== FC1 – Ferrochelatase-1, chloroplastic/mitochondrial, Arabidopsis thaliana ==

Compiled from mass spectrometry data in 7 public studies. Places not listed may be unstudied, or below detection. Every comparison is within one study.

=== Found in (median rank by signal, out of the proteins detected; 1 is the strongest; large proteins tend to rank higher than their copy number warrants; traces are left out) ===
  mature pollen [rank 2400 of 3700 (1 study)]
  root [rank 3400 of 7100 (4 studies, 2800 to 3900)]
  whole plant [rank 6300 of 10000 (1 study)]

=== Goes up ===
  nitrogen starvation vs control with nitrogen [Arabidopsis thaliana Col-0 plants]: 4.7× (n=4)
  nitrogen starvation vs control with nitrogen, in atg7 knockout [Arabidopsis thaliana plants]: 4.4× (n=4)